**Proteins co-purifying with 80S monosomes from 4-week-old mouse testis (1 to 330 of 1323)**

Single 80S ribosomes (monosomes) were isolated from the testes of 4-week-old mice, when spermatogenesis is well under way but not yet complete, and their proteins identified by mass spectrometry. Monosome preparations carry ribosome-associated factors and co-sedimenting complexes as well as core ribosomal proteins. The study compares ribosome composition across tissues and stages of testis development.

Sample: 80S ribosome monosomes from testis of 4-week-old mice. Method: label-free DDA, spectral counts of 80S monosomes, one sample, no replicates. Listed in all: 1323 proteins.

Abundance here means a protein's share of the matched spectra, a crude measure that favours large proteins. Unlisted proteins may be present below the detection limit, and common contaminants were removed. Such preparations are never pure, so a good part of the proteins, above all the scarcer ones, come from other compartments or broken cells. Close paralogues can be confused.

1. Hnrnpm [0.6%, usual location: nucleus]
2. Tpp2 [0.59%, usual location: cytoplasm and nucleus]
3. Pabpc1 [0.54%, usual location: cytoplasm and stress granule]
4. Eif3a [0.53%, usual location: cytoplasm and cytoskeleton]
5. Rps3a [0.44%, usual location: cytoplasm and nucleus]
6. Hspa5 [0.44%, usual location: endoplasmic reticulum and melanosome]
7. Ybx3 [0.39%, usual location: cytoplasm and nucleus]
8. Tubb4b [0.38%, usual location: cytoplasm and cytoskeleton]
9. Serbp1 [0.38%, usual location: cytoplasm and nucleus]
10. Myh9 [0.37%, usual location: cytoplasm and cytoskeleton]
11. Rps3 [0.36%, usual location: cytoplasm and nucleus]
12. Cltc [0.36%, usual location: cytoplasmic vesicle membrane and membrane]
13. Rpl7 [0.36%, usual location: cytoplasm]
14. Hspa8 [0.36%, usual location: cytoplasm and melanosome]
15. Rpl4 [0.34%, usual location: cytoplasm]
16. Dync1h1 [0.34%, usual location: cytoplasm and cytoskeleton]
17. Hsp90b1 [0.33%, usual location: endoplasmic reticulum and sarcoplasmic reticulum lumen]
18. Hsp90ab1 [0.33%, usual location: cytoplasm and melanosome]
19. Upf1 [0.33%, usual location: cytoplasm and p-body]
20. Myh11 [0.33%, usual location: melanosome and cytoplasm]
21. Rpl3 [0.32%, usual location: nucleus and nucleolus]
22. Pdia3 [0.31%, usual location: endoplasmic reticulum and melanosome]
23. Hspa2 [0.31%, usual location: cytoplasm and cytoskeleton]
24. Myh10 [0.31%, usual location: cell projection and lamellipodium]
25. Rpl5 [0.3%, usual location: cytoplasm and nucleus]
26. Ybx2 [0.29%, usual location: cytoplasm and nucleus]
27. Fxr1 [0.29%, usual location: cytoplasm and cytoplasmic ribonucleoprotein granule]
28. Larp1 [0.29%, usual location: cytoplasm and cytoplasmic granule]
29. Rpl7a [0.28%, usual location: cytoplasm]
30. Hnrnpu [0.28%, usual location: nucleus and chromosome]
31. Pa2g4 [0.28%, usual location: cytoplasm and nucleus]
32. Eef2 [0.27%, usual location: cytoplasm and nucleus]
33. Rack1 [0.27%, usual location: cell membrane and cytoplasm]
34. Hspa4l [0.26%, usual location: cytoplasm and nucleus]
35. Rpl13a [0.26%, usual location: cytoplasm]
36. Prrc2a [0.26%, usual location: cytoplasm and nucleus]
37. Rps11 [0.26%, usual location: cytoplasm and nucleus]
38. Actb [0.25%, usual location: cytoplasm and cytoskeleton]
39. Lyar [0.25%, usual location: nucleus and nucleolus]
40. Vcp [0.25%, usual location: cytoplasm and cytosol]
41. Dhx9 [0.25%, usual location: nucleus and nucleoplasm]
42. Rps18 [0.24%, usual location: cytoplasm]
43. Larp7 [0.24%, usual location: nucleus and nucleoplasm]
44. Hyou1 [0.24%, usual location: endoplasmic reticulum]
45. Prpf8 [0.24%, usual location: nucleus]
46. Eif3b [0.24%, usual location: cytoplasm and stress granule]
47. Atp2a2 [0.24%, usual location: endoplasmic reticulum and sarcoplasmic reticulum membrane]
48. Ilf3 [0.23%, usual location: nucleus and nucleolus]
49. Cct8 [0.23%, usual location: cytoplasm and cytoskeleton]
50. Rpl32 [0.23%, usual location: cytoplasm]
51. Eif3c [0.22%, usual location: cytoplasm]
52. Ncl [0.22%, usual location: nucleus and nucleolus]
53. Srrm2 [0.22%, usual location: nucleus]
54. Rpl6 [0.22%, usual location: cytoplasm and cytosol]
55. Hsp90aa1 [0.21%, usual location: nucleus and cytoplasm]
56. Rps2 [0.21%, usual location: cytoplasm and nucleus]
57. Mybbp1a [0.21%, usual location: nucleus and nucleolus]
58. Calr [0.21%, usual location: endoplasmic reticulum and cytoplasm]
59. Dhx30 [0.21%, usual location: cytoplasm and mitochondrion]
60. Rps16 [0.21%, usual location: cytoplasm and nucleus]
61. Rpl26 [0.21%, usual location: cytoplasm]
62. Matr3 [0.21%, usual location: nucleus]
63. Rps13 [0.21%, usual location: cytoplasm and nucleus]
64. Rpl10l [0.2%, usual location: cytoplasm]
65. Rps4x [0.2%, usual location: cytoplasm and nucleus]
66. Ddx5 [0.2%, usual location: nucleus and nucleolus]
67. Rpl13 [0.2%, usual location: cytoplasm]
68. Anxa6 [0.2%, usual location: cytoplasm and melanosome]
69. Canx [0.2%, usual location: endoplasmic reticulum and mitochondrion]
70. Eif4g3 [0.19%]
71. Mov10 [0.19%, usual location: cytoplasm and p-body]
72. Rps8 [0.19%, usual location: cytoplasm and membrane]
73. Atp5f1a [0.19%, usual location: mitochondrion and cell membrane]
74. Ruvbl2 [0.19%, usual location: nucleus and nucleoplasm]
75. Rps9 [0.18%, usual location: cytoplasm and nucleus]
76. Eif4g1 [0.18%, usual location: cytoplasm and nucleus]
77. Rpl8 [0.18%, usual location: cytoplasm]
78. Stip1 [0.18%, usual location: cytoplasm and nucleus]
79. Mageb4 [0.18%, usual location: cytoplasm]
80. Tuba1b [0.18%, usual location: cytoplasm and cytoskeleton]
81. Cct3 [0.18%, usual location: cytoplasm]
82. Ilf2 [0.17%, usual location: nucleus and nucleolus]
83. Acin1 [0.17%, usual location: nucleus and nucleoplasm]
84. Hspa4 [0.17%, usual location: cytoplasm]
85. Atp1a1 [0.17%, usual location: cell membrane and basolateral cell membrane]
86. Gtpbp4 [0.17%, usual location: nucleus and nucleolus]
87. Pdia4 [0.17%, usual location: endoplasmic reticulum and melanosome]
88. Rpl17 [0.17%, usual location: cytoplasm]
89. Piwil1 [0.17%, usual location: cytoplasm]
90. Tcp1 [0.17%, usual location: cytoplasm and cytosol]
91. Gstm2 [0.17%, usual location: cytoplasm]
92. Hnrnpa3 [0.17%, usual location: nucleus]
93. Sf3b1 [0.17%, usual location: nucleus]
94. Ddx21 [0.16%, usual location: nucleus and nucleolus]
95. Fasn [0.16%, usual location: cytoplasm and melanosome]
96. Myef2 [0.16%, usual location: nucleus]
97. Rpn1 [0.16%, usual location: endoplasmic reticulum]
98. P4hb [0.16%, usual location: endoplasmic reticulum and melanosome]
99. Akap12 [0.16%, usual location: cytoplasm and cytoskeleton]
100. Edc4 [0.16%, usual location: cytoplasm and p-body]
101. Rbm14 [0.16%, usual location: nucleus and nucleolus]
102. Eif4g2 [0.16%]
103. Eif3e [0.16%, usual location: cytoplasm and nucleus]
104. Rpl23a [0.16%, usual location: cytoplasm and nucleus]
105. Prkra [0.16%, usual location: cytoplasm and perinuclear region]
106. Meioc [0.16%, usual location: cytoplasm and nucleus]
107. Clgn [0.16%, usual location: endoplasmic reticulum]
108. Rps6 [0.16%, usual location: cytoplasm and nucleus]
109. Hnrnpul1 [0.16%, usual location: nucleus]
110. Snrnp200 [0.16%, usual location: nucleus]
111. Lrp1 [0.16%, usual location: cell membrane and membrane]
112. Map4 [0.16%, usual location: cytoplasm and cytoskeleton]
113. Ythdc2 [0.16%, usual location: cytoplasm and perinuclear region]
114. Cct2 [0.15%, usual location: cytoplasm]
115. Hnrnpa2b1 [0.15%, usual location: nucleus and nucleoplasm]
116. Ap2b1 [0.15%, usual location: cell membrane and membrane]
117. Srpk1 [0.15%, usual location: cytoplasm and nucleus]
118. Anxa2 [0.15%, usual location: secreted and extracellular space]
119. Rpl36 [0.15%, usual location: cytoplasm and cytosol]
120. Rpl18a [0.15%, usual location: cytoplasm]
121. Zfr [0.15%, usual location: nucleus and cytoplasm]
122. Rpl15 [0.15%, usual location: cytoplasm]
123. Cct5 [0.15%, usual location: cytoplasm and cytoskeleton]
124. Rpl28 [0.15%, usual location: cytoplasm]
125. Psmd2 [0.14%]
126. Rplp0 [0.14%, usual location: nucleus and cytoplasm]
127. Eif4a1 [0.14%, usual location: cytoplasm and perinuclear region]
128. Vps13a [0.14%, usual location: mitochondrion and endoplasmic reticulum]
129. Cct4 [0.14%, usual location: cytoplasm and melanosome]
130. Rps5 [0.14%, usual location: cytoplasm and nucleus]
131. Ahnak [0.14%]
132. Rps19 [0.14%, usual location: cytoplasm and nucleus]
133. Rpsa [0.14%, usual location: cell membrane and cytoplasm]
134. Rbmxl1 [0.14%, usual location: nucleus]
135. Akr1b1 [0.14%, usual location: cytoplasm]
136. Sf3b3 [0.14%, usual location: nucleus]
137. Nasp [0.14%, usual location: cytoplasm and nucleus]
138. Rpl14 [0.14%, usual location: cytoplasm]
139. Dars1 [0.14%, usual location: cytoplasm]
140. Rps15a [0.14%, usual location: cytoplasm and nucleus]
141. Hnrnpc [0.14%, usual location: nucleus]
142. Copa [0.14%, usual location: cytoplasm and Golgi]
143. Eef1a1 [0.14%, usual location: cytoplasm and nucleus]
144. Zc3h14 [0.14%, usual location: nucleus]
145. Pcm1 [0.14%, usual location: cytoplasm and cytoskeleton]
146. Ldhc [0.14%, usual location: cytoplasm]
147. Eif4a3 [0.14%, usual location: nucleus and cytoplasm]
148. Rps27a [0.14%, usual location: cytoplasm and nucleus]
149. Sdha [0.13%, usual location: mitochondrion]
150. Rpl19 [0.13%, usual location: cytoplasm]
151. Sf3b2 [0.13%, usual location: nucleus]
152. Son [0.13%, usual location: nucleus]
153. Rpl18 [0.13%, usual location: cytoplasm and cytosol]
154. Ssb [0.13%, usual location: nucleus]
155. Srsf1 [0.13%, usual location: cytoplasm and nucleus]
156. Vcl [0.13%, usual location: cell membrane and cell junction]
157. Gnl3 [0.13%, usual location: nucleus and nucleolus]
158. Hnrnpul2 [0.13%, usual location: nucleus]
159. Eif2s3x [0.13%, usual location: cytoplasm and cytosol]
160. Cct7 [0.13%, usual location: cytoplasm]
161. Rpl21 [0.13%, usual location: cytoplasm and cytosol]
162. Rpl27a [0.12%, usual location: cytoplasm]
163. Atp5f1b [0.12%, usual location: mitochondrion]
164. Gstm1 [0.12%, usual location: cytoplasm]
165. Ddx17 [0.12%, usual location: nucleus and nucleolus]
166. Clint1 [0.12%, usual location: cytoplasm and perinuclear region]
167. Eif3l [0.12%, usual location: cytoplasm]
168. Rpl38 [0.12%, usual location: cytoplasm]
169. Cnot1 [0.12%, usual location: cytoplasm and p-body]
170. Rpl36a [0.12%, usual location: cytoplasm]
171. Usp7 [0.12%, usual location: nucleus and cytoplasm]
172. Mvp [0.12%, usual location: cytoplasm and nucleus]
173. Kars1 [0.12%, usual location: cytoplasm and cytosol]
174. Vapa [0.12%, usual location: endoplasmic reticulum and cell membrane]
175. Rps25 [0.12%, usual location: cytoplasm]
176. Ddx1 [0.12%, usual location: nucleus and cytoplasm]
177. Rps12 [0.12%, usual location: nucleus and nucleolus]
178. Eif3h [0.11%, usual location: cytoplasm]
179. Epb41l2 [0.11%, usual location: cytoplasm and cytoskeleton]
180. Ybx1 [0.11%, usual location: cytoplasm and nucleus]
181. Dhx15 [0.11%, usual location: nucleus and nucleolus]
182. Cep72 [0.11%, usual location: cytoplasm and cytoskeleton]
183. Eif3f [0.11%, usual location: cytoplasm]
184. Srsf6 [0.11%, usual location: nucleus]
185. Apoa1 [0.11%, usual location: secreted]
186. Rps7 [0.11%, usual location: cytoplasm and cytoskeleton]
187. Abcf2 [0.11%]
188. Nemf [0.11%, usual location: cytoplasm and cytosol]
189. Rpl30 [0.11%, usual location: cytoplasm]
190. Larp4b [0.11%, usual location: cytoplasm and cytosol]
191. Gkap1 [0.11%, usual location: Golgi]
192. Eprs1 [0.11%, usual location: cytoplasm and cytosol]
193. Sugp2 [0.11%, usual location: nucleus]
194. Rps14 [0.11%, usual location: cytoplasm and nucleus]
195. Nsf [0.11%, usual location: cytoplasm]
196. Ganab [0.11%, usual location: endoplasmic reticulum and Golgi]
197. Rpl24 [0.11%, usual location: cytoplasm]
198. Ankrd17 [0.11%, usual location: cytoplasm and nucleus]
199. Adam2 [0.11%, usual location: membrane]
200. Elavl1 [0.11%, usual location: cytoplasm and nucleus]
201. Rpl12 [0.11%, usual location: cytoplasm]
202. Ccdc124 [0.11%, usual location: cytoplasm and cytoskeleton]
203. Ddx23 [0.11%]
204. Rps27 [0.11%, usual location: cytoplasm and nucleus]
205. Acsbg1 [0.11%, usual location: cytoplasm and cytoplasmic vesicle]
206. Rpl27 [0.11%, usual location: cytoplasm and cytosol]
207. Luc7l2 [0.11%, usual location: nucleus and nucleoplasm]
208. Srrt [0.11%, usual location: nucleus and nucleoplasm]
209. Pelo [0.11%, usual location: cytoplasm]
210. Basp1 [0.11%, usual location: cell membrane and cell projection]
211. Fkbp4 [0.11%, usual location: cytoplasm and cytosol]
212. Eif3g [0.11%, usual location: cytoplasm and nucleus]
213. Hnrnpk [0.11%, usual location: cytoplasm and nucleus]
214. Sf3a1 [0.11%, usual location: nucleus]
215. Psma1 [0.11%, usual location: cytoplasm and nucleus]
216. Gnl2 [0.11%, usual location: nucleus and nucleolus]
217. Rpl11 [0.11%, usual location: nucleus and nucleolus]
218. Uqcrc2 [0.11%, usual location: mitochondrion]
219. Ap2a1 [0.11%, usual location: cell membrane and membrane]
220. Hadha [0.11%, usual location: mitochondrion]
221. Rpl31 [0.11%, usual location: cytoplasm]
222. Rps24 [0.11%, usual location: cytoplasm and nucleus]
223. Psmd1 [0.11%]
224. Cct6a [0.11%, usual location: cytoplasm]
225. Cap1 [0.11%, usual location: cell membrane]
226. Eif3d [0.11%, usual location: cytoplasm]
227. Mrc1 [0.11%, usual location: endosome membrane and cell membrane]
228. Ddb1 [0.11%, usual location: cytoplasm and nucleus]
229. Hadhb [0.11%, usual location: mitochondrion and endoplasmic reticulum]
230. Prdx1 [0.11%, usual location: cytoplasm]
231. Snd1 [0.11%, usual location: cytoplasm and nucleus]
232. Pkm [0.11%, usual location: cytoplasm and nucleus]
233. Rpl23 [0.1%, usual location: cytoplasm]
234. Eif3i [0.1%, usual location: cytoplasm]
235. Ddx46 [0.1%, usual location: nucleus and cajal body]
236. Mrto4 [0.1%, usual location: nucleus and nucleolus]
237. Ywhae [0.1%, usual location: nucleus and cytoplasm]
238. Ahcy [0.1%, usual location: cytoplasm and melanosome]
239. Eif2s1 [0.1%, usual location: cytoplasm and stress granule]
240. Psmc2 [0.1%, usual location: cytoplasm]
241. Syncrip [0.1%, usual location: nucleus and nucleoplasm]
242. Rps10 [0.1%, usual location: cytoplasm and nucleus]
243. Strbp [0.1%, usual location: cytoplasm and cytoskeleton]
244. Hnrnpl [0.1%, usual location: nucleus and nucleoplasm]
245. Hnrnpr [0.1%]
246. Herc2 [0.1%, usual location: cytoplasm and cytoskeleton]
247. Aldoa [0.1%, usual location: cytoplasm and myofibril]
248. Znf622 [0.1%, usual location: cytoplasm and nucleus]
249. Slmap [0.1%, usual location: cell membrane and sarcolemma]
250. Ephx1 [0.1%, usual location: microsome membrane and endoplasmic reticulum]
251. Tbl2 [0.1%]
252. Thrap3 [0.1%, usual location: nucleus and nucleoplasm]
253. Rpl10a [0.1%, usual location: cytoplasm]
254. Pnn [0.1%, usual location: nucleus and cell junction]
255. Lrpap1 [0.1%, usual location: rough endoplasmic reticulum lumen and endoplasmic reticulum]
256. Rab3gap2 [0.1%, usual location: cytoplasm and endoplasmic reticulum]
257. FAM120A [0.1%, usual location: cytoplasm and cell membrane]
258. Ebna1bp2 [0.093%, usual location: nucleus and nucleolus]
259. Pdcd6ip [0.093%, usual location: cytoplasm and cytosol]
260. Ddx4 [0.093%, usual location: cytoplasm and perinuclear region]
261. Trmt1l [0.093%, usual location: nucleus and nucleolus]
262. Rpl37a [0.093%, usual location: cytoplasm]
263. Slc3a2 [0.093%, usual location: apical cell membrane and cell membrane]
264. Cse1l [0.093%, usual location: cytoplasm and nucleus]
265. Hbb-bs [0.093%]
266. Rpl35 [0.093%, usual location: cytoplasm]
267. Ckap4 [0.093%, usual location: endoplasmic reticulum and cell membrane]
268. Rpl9 [0.093%, usual location: cytoplasm]
269. Abce1 [0.093%, usual location: cytoplasm and mitochondrion]
270. Phgdh [0.093%]
271. Dctn1 [0.093%, usual location: cytoplasm and cytoskeleton]
272. Psmb5 [0.093%, usual location: cytoplasm and nucleus]
273. Aldh1a1 [0.093%, usual location: cytoplasm and cytosol]
274. Eno1 [0.093%, usual location: cytoplasm and cell membrane]
275. Pgrmc1 [0.093%, usual location: microsome membrane and endoplasmic reticulum]
276. Mia3 [0.093%, usual location: endoplasmic reticulum]
277. Pdhb [0.093%, usual location: mitochondrion]
278. Glg1 [0.093%, usual location: cell membrane and Golgi]
279. Rps21 [0.093%, usual location: cytoplasm and cytosol]
280. Tpm3-rs7 [0.093%]
281. Ncbp1 [0.093%, usual location: nucleus and cytoplasm]
282. Sptan1 [0.093%, usual location: cytoplasm and cytoskeleton]
283. Prkcsh [0.093%, usual location: endoplasmic reticulum]
284. Sacm1l [0.093%, usual location: endoplasmic reticulum and Golgi]
285. Tarbp2 [0.093%, usual location: cytoplasm and perinuclear region]
286. Rps17 [0.093%, usual location: cytoplasm and nucleus]
287. Pdcd4 [0.093%, usual location: nucleus and cytoplasm]
288. Igf2bp3 [0.093%, usual location: nucleus and cytoplasm]
289. Cand1 [0.093%, usual location: cytoplasm and nucleus]
290. Stim1 [0.093%, usual location: cell membrane and endoplasmic reticulum]
291. Igf2bp1 [0.086%, usual location: nucleus and cytoplasm]
292. Slc2a3 [0.086%, usual location: cell membrane and perikaryon]
293. Rpl35a [0.086%, usual location: cytoplasm]
294. Tfrc [0.086%, usual location: cell membrane and melanosome]
295. Itgb1 [0.086%, usual location: cell membrane and cell projection]
296. Snrnp70 [0.086%, usual location: nucleus and nucleoplasm]
297. Eif2s2 [0.086%, usual location: cytoplasm and cytosol]
298. Afg2a [0.086%, usual location: cytoplasm and mitochondrion]
299. Rpl34 [0.086%, usual location: cytoplasm and cytosol]
300. Ldhb [0.086%, usual location: cytoplasm and mitochondrion]
301. Ruvbl1 [0.086%, usual location: nucleus and nucleoplasm]
302. Tgm2 [0.086%, usual location: cytoplasm and cytosol]
303. Hnrnpd [0.086%, usual location: nucleus and cytoplasm]
304. Kpnb1 [0.086%, usual location: cytoplasm and nucleus]
305. Slc25a31 [0.086%, usual location: mitochondrion and membrane]
306. G3bp1 [0.086%, usual location: cytoplasm and cytosol]
307. Atxn2 [0.086%, usual location: cytoplasm]
308. Sap18b [0.086%]
309. Hsd17b4 [0.086%, usual location: peroxisome]
310. Rab3gap1 [0.086%, usual location: cytoplasm and endoplasmic reticulum]
311. Anxa5 [0.086%]
312. Gapdh [0.086%, usual location: cytoplasm and cytosol]
313. Immt [0.086%, usual location: mitochondrion]
314. Rps20 [0.086%, usual location: cytoplasm]
315. Anxa7 [0.086%]
316. Pdha2 [0.086%, usual location: mitochondrion]
317. Ace [0.086%, usual location: cell membrane and cytoplasm]
318. Psmd3 [0.086%]
319. Tomm34 [0.086%, usual location: cytoplasm and mitochondrion]
320. Rtcb [0.086%, usual location: nucleus and cytoplasm]
321. Nudc [0.086%, usual location: cytoplasm and cytoskeleton]
322. Anxa4 [0.079%, usual location: zymogen granule membrane]
323. G3bp2 [0.079%, usual location: cytoplasm and stress granule]
324. Dnpep [0.079%, usual location: cytoplasm]
325. Larp4 [0.079%, usual location: cytoplasm and stress granule]
326. Znf385a [0.079%, usual location: cytoplasm and nucleus]
327. Srpk2 [0.079%, usual location: cytoplasm and nucleus]
328. Dnajc13 [0.079%]
329. Gnai2 [0.079%, usual location: cytoplasm and cytoskeleton]
330. Bcap29 [0.079%, usual location: endoplasmic reticulum]

Along with core ribosomal proteins, RNA-binding and translation-control proteins such as Pabpc1, Eif3a, Serbp1, Larp1, Upf1 and the Y-box proteins Ybx2 and Ybx3 rank near the top, and the germ-cell chaperone Hspa2 is present. Spectral counts favour large proteins, so abundant small ribosomal proteins are under-ranked relative to big co-sedimenting ones such as Tpp2, myosins and dynein, which are unlikely to be ribosome constituents.